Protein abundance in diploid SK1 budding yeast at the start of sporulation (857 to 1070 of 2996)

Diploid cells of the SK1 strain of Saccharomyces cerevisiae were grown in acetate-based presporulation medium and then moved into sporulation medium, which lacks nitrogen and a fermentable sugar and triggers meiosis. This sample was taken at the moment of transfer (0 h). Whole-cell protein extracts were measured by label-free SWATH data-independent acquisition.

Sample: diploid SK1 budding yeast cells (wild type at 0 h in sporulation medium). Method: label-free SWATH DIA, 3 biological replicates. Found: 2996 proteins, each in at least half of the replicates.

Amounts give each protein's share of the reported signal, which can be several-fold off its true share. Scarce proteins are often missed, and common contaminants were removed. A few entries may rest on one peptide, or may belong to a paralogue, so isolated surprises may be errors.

Symbol	Protein name	Amount (%)
URA7	CTP synthase 1	0.015
NIT3	Omega-amidase NIT3	0.015
ALT1	Alanine aminotransferase, mitochondrial	0.015
MTD1	Methylenetetrahydrofolate dehydrogenase [NAD(+)]	0.015
MRPL13	Large ribosomal subunit protein mL50	0.015
FRA1	Putative Xaa-Pro aminopeptidase FRA1	0.015
YPR148C	Uncharacterized protein YPR148C	0.015
PRS1	Ribose-phosphate pyrophosphokinase 1	0.015
c("YDL061C		0.015
NOP2	25S rRNA (cytosine(2870)-C(5))-methyltransferase	0.015
c("YKL127W		0.015
YLR307C-A	Uncharacterized protein YLR307C-A	0.015
ARG4	Argininosuccinate lyase	0.015
YML6	Large ribosomal subunit protein uL4m	0.015
DDI1	DNA damage-inducible protein 1	0.014
MRPL4	Large ribosomal subunit protein uL29m	0.014
FAA2	Long-chain-fatty-acid--CoA ligase 2	0.014
DCS2	Inactive diphosphatase DCS2	0.014
c("YFL046W		0.014
FMP52	Protein FMP52, mitochondrial	0.014
GCS1	ADP-ribosylation factor GTPase-activating protein GCS1	0.014
c("YEL060C		0.014
MRP1	Small ribosomal subunit protein mS43	0.014
CDC10	Cell division control protein 10	0.014
RPB2	DNA-directed RNA polymerase II subunit RPB2	0.014
MIP6	RNA-binding protein MIP6	0.014
SPT5	Transcription elongation factor SPT5	0.014
ERG26	Sterol-4-alpha-carboxylate 3-dehydrogenase ERG26, decarboxylating	0.014
LYS2	L-2-aminoadipate reductase	0.014
MRPL40	Large ribosomal subunit protein uL24m	0.014
LSM5	LSM complex subunit LSM5	0.014
c("YFR024C-A		0.014
URA5	Orotate phosphoribosyltransferase 1	0.014
YJL068C	S-formylglutathione hydrolase	0.014
IME2	Meiosis induction protein kinase IME2/SME1	0.014
HRP1	Nuclear polyadenylated RNA-binding protein 4	0.014
TOM5	Mitochondrial import receptor subunit TOM5	0.014
SFH5	Phosphatidylinositol transfer protein SFH5	0.014
RPN7	26S proteasome regulatory subunit RPN7	0.014
ZPR1	Zinc finger chaperone ZPR1	0.014
CTR1	Copper transport protein CTR1	0.014
LHP1	La protein homolog	0.014
SCS2	Vesicle-associated membrane protein-associated protein SCS2	0.014
NOP7	Pescadillo homolog	0.014
PDX1	Pyruvate dehydrogenase complex protein X component, mitochondrial	0.013
COA6	Cytochrome c oxidase assembly factor 6	0.013
c("YDL228C		0.013
COX9	Cytochrome c oxidase subunit 9, mitochondrial	0.013
SML1	Ribonucleotide reductase inhibitor protein SML1	0.013
CDC28	Cyclin-dependent kinase 1	0.013
RPC10	DNA-directed RNA polymerases I, II, and III subunit RPABC4	0.013
SPF1	Endoplasmic reticulum transmembrane helix translocase	0.013
MIS1	C-1-tetrahydrofolate synthase, mitochondrial	0.013
SPG4	Stationary phase protein 4	0.013
YNL194C	Uncharacterized plasma membrane protein YNL194C	0.013
AIM2	Protein AIM2	0.013
ARO3	Phospho-2-dehydro-3-deoxyheptonate aldolase, phenylalanine-inhibited	0.013
RPN5	26S proteasome regulatory subunit RPN5	0.013
RET2	Coatomer subunit delta	0.013
UTR2	Congo red hypersensitive protein 2	0.013
RSP5	E3 ubiquitin-protein ligase RSP5	0.013
SCD6	Protein SCD6	0.013
ERB1	Ribosome biogenesis protein ERB1	0.013
MRPS35	Small ribosomal subunit protein mS45	0.013
TWF1	Twinfilin-1	0.013
RFS1	Protein RFS1	0.013
TCB3	Tricalbin-3	0.013
ESS1	Peptidyl-prolyl cis-trans isomerase ESS1	0.013
GSF2	Glucose-signaling factor 2	0.013
TIM50	Mitochondrial import inner membrane translocase subunit TIM50	0.013
IMD2/IMD3	Inosine-5'-monophosphate dehydrogenase 2	0.013
GAD1	Glutamate decarboxylase	0.013
COX8	Cytochrome c oxidase subunit 8, mitochondrial	0.013
SDH7	Succinate dehydrogenase assembly factor 3, mitochondrial	0.012
NSP1	Nucleoporin NSP1	0.012
SDH3	Succinate dehydrogenase [ubiquinone] cytochrome b subunit, mitochondrial	0.012
MAP2	Methionine aminopeptidase 2	0.012
RPC19	DNA-directed RNA polymerases I and III subunit RPAC2	0.012
UNDEF_SK1_1284-2135		0.012
RPN13	26S proteasome regulatory subunit RPN13	0.012
YME2	Mitochondrial escape protein 2	0.012
ERG2	C-8 sterol isomerase ERG2	0.012
TUB3	Tubulin alpha-3 chain	0.012
CDA2	Chitin deacetylase 2	0.012
PTC2	Protein phosphatase 2C homolog 2	0.012
MRT4	Ribosome assembly factor MRT4	0.012
MXR1	Peptide methionine sulfoxide reductase	0.012
GLY1	Low specificity L-threonine aldolase	0.012
YHR202W	Uncharacterized protein YHR202W	0.012
PEX19	Peroxisomal membrane protein import receptor PEX19	0.012
c("YDR368W		0.012
YME1	Mitochondrial inner membrane i-AAA protease supercomplex subunit YME1	0.012
AYR1	NADPH-dependent 1-acyldihydroxyacetone phosphate reductase	0.012
MRPL3	Large ribosomal subunit protein mL44	0.012
SAS5	Something about silencing protein 5	0.012
ERG1	Squalene epoxidase ERG1	0.012
RPL15B	Large ribosomal subunit protein eL15B	0.012
NTH1	Cytosolic neutral trehalase	0.012
RBG2	Ribosome-interacting GTPase 2	0.012
COQ5	2-methoxy-6-polyprenyl-1,4-benzoquinol methylase, mitochondrial	0.012
RSM7	Small ribosomal subunit protein uS7m	0.012
CBP6	Cytochrome B pre-mRNA-processing protein 6	0.012
USO1	Intracellular protein transport protein USO1	0.012
IMD4	Inosine-5'-monophosphate dehydrogenase 4	0.012
SRP54	Signal recognition particle subunit SRP54	0.012
SDH4	Succinate dehydrogenase [ubiquinone] cytochrome b small subunit, mitochondrial	0.012
MSS51	Protein MSS51, mitochondrial	0.012
RNR1	Ribonucleoside-diphosphate reductase large chain 1	0.012
PDR16	Phosphatidylinositol transfer protein PDR16	0.012
RPL13B	Large ribosomal subunit protein eL13B	0.012
PET123	Small ribosomal subunit protein mS26	0.012
SSS1	Protein transport protein SSS1	0.012
GPM2	Phosphoglycerate mutase 2	0.012
EMP24	Endosomal protein P24B	0.012
c("YDR353W		0.012
MET22	3'(2'),5'-bisphosphate nucleotidase	0.012
HIS1	ATP phosphoribosyltransferase	0.011
ALD5	Aldehyde dehydrogenase 5, mitochondrial	0.011
c("YHR141C		0.011
RPN3	26S proteasome regulatory subunit RPN3	0.011
LSM6	LSM complex subunit LSM6	0.011
SSB2	Ribosome-associated molecular chaperone SSB2	0.011
CAJ1	Protein CAJ1	0.011
ADH6	NADP-dependent alcohol dehydrogenase 6	0.011
GAS4	1,3-beta-glucanosyltransferase GAS4	0.011
RPC40	DNA-directed RNA polymerases I and III subunit RPAC1	0.011
TOM20	Mitochondrial import receptor subunit TOM20	0.011
ARC18	Actin-related protein 2/3 complex subunit 3	0.011
DEF1	RNA polymerase II degradation factor 1	0.011
c("YGR032W		0.011
RPA190	DNA-directed RNA polymerase I subunit RPA190	0.011
GGA2	ADP-ribosylation factor-binding protein GGA2	0.011
GSY2	Glycogen [starch] synthase isoform 2	0.011
SDS23	Protein SDS23	0.011
SLA1	Actin cytoskeleton-regulatory complex protein SLA1	0.011
GLO3	ADP-ribosylation factor GTPase-activating protein GLO3	0.011
SSP120	Protein SSP120	0.011
NAT1	N-terminal acetyltransferase A complex subunit NAT1	0.011
YGR250C	Uncharacterized RNA-binding protein YGR250C	0.011
FSF1	Sideroflexin FSF1	0.011
YKL033W-A	Probable pseudouridine-5'-phosphatase YKL033W-A	0.011
RGI1	Respiratory growth induced protein 1	0.011
YJL055W	LOG family protein YJL055W	0.011
NHP6A	Non-histone chromosomal protein 6A	0.011
ERG27	3-keto-steroid reductase ERG27	0.011
GPD2	Glycerol-3-phosphate dehydrogenase [NAD(+)] 2, mitochondrial	0.011
HSP150/PIR5/PIR3	Cell wall mannoprotein HSP150	0.011
CDA1	Chitin deacetylase 1	0.011
HEK2	Heterogeneous nuclear rnp K-like protein 2	0.011
RPL17B	Large ribosomal subunit protein uL22B	0.011
VMA8	V-type proton ATPase subunit D	0.011
WBP1	Dolichyl-diphosphooligosaccharide--protein glycosyltransferase subunit WBP1	0.011
DOT5	Peroxiredoxin DOT5	0.011
c("YER031C		0.011
YMR196W	Uncharacterized protein YMR196W	0.011
STO1	Nuclear cap-binding protein complex subunit 1	0.011
ARC35	Actin-related protein 2/3 complex subunit 2	0.011
IGD1	Inhibitor of glycogen debranching 1	0.011
PYC2	Pyruvate carboxylase 2	0.011
ALD3	Aldehyde dehydrogenase [NAD(P)+] 2	0.011
ADY3	Accumulates dyads protein 3	0.011
PUP3	Proteasome subunit beta type-3	0.011
c("YBR084W		0.011
MFT1	THO complex subunit MFT1	0.01
BNA5	Kynureninase	0.01
MDY2	Ubiquitin-like protein MDY2	0.01
PEX11	Peroxisomal membrane protein PMP27	0.01
PAN5	2-dehydropantoate 2-reductase	0.01
RCN2	Regulator of calcineurin 2	0.01
PIN3	[PSI+] inducibility protein 3	0.01
c("YBR244W		0.01
RSC8	Chromatin structure-remodeling complex protein RSC8	0.01
SPT6	Transcription elongation factor SPT6	0.01
VPS21	Vacuolar protein sorting-associated protein 21	0.01
MSC6	Meiotic sister-chromatid recombination protein 6, mitochondrial	0.01
UFD1	Ubiquitin fusion degradation protein 1	0.01
MDJ1	DnaJ homolog 1, mitochondrial	0.01
c("YHR047C		0.01
CBC2	Nuclear cap-binding protein subunit 2	0.01
YJL045W	Succinate dehydrogenase [ubiquinone] flavoprotein subunit 2, mitochondrial	0.01
FKS1	1,3-beta-glucan synthase component FKS1	0.01
ACO2	Homocitrate dehydratase, mitochondrial	0.01
SNZ1	Pyridoxal 5'-phosphate synthase subunit SNZ1	0.01
PRP43	Pre-mRNA-splicing factor ATP-dependent RNA helicase PRP43	0.01
YBL036C	Pyridoxal phosphate homeostasis protein	0.01
SOL4	6-phosphogluconolactonase 4	0.01
RPL24A	Large ribosomal subunit protein eL24A	0.01
RPL24B	Large ribosomal subunit protein eL24B	0.01
TPD3	Protein phosphatase PP2A regulatory subunit A	0.01
ARO7	Chorismate mutase	0.01
RDI1	Rho GDP-dissociation inhibitor	0.0099
SHE10	Outer spore wall assembly protein SHE10	0.0099
FMP41	Oxaloacetate tautomerase FMP41, mitochondrial	0.0099
NUG1	Nuclear GTP-binding protein NUG1	0.0099
CYC3	Holocytochrome-c synthase	0.0098
LSM12	Protein LSM12	0.0098
ARC40	Actin-related protein 2/3 complex subunit 1	0.0098
VMA7	V-type proton ATPase subunit F	0.0098
RBG1	Ribosome-interacting GTPase 1	0.0098
RSM23	Small ribosomal subunit protein mS29	0.0098
PFD1	Prefoldin subunit 1	0.0097
RPL37B	Large ribosomal subunit protein eL37B	0.0097
IGO2	mRNA stability protein IGO2	0.0097
PWP1	Periodic tryptophan protein 1	0.0096
MPM1	Mitochondrial peculiar membrane protein 1	0.0096
YOR289W	Uncharacterized protein YOR289W	0.0096
RPB4	DNA-directed RNA polymerase II subunit RPB4	0.0096
PHO13	4-nitrophenylphosphatase	0.0096
PPN1	Endopolyphosphatase	0.0096
UNDEF_SK1_56127-56645		0.0095
AMD1	AMP deaminase	0.0095
DDR48	Stress protein DDR48	0.0095
DUT1	Deoxyuridine 5'-triphosphate nucleotidohydrolase	0.0095
c("YCR073W-A		0.0095